# ADH5 (S-(hydroxymethyl)glutathione dehydrogenase), Gallus gallus [F1NI89]

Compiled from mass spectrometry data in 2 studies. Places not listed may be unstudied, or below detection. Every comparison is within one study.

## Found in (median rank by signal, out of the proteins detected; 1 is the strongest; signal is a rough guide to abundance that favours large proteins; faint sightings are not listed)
• liver  no. 100 of 1200 (1 study)
• skeletal muscle  no. 110 of 1000 (1 study)
• DT40 cells  no. 400 of 6100 (1 study)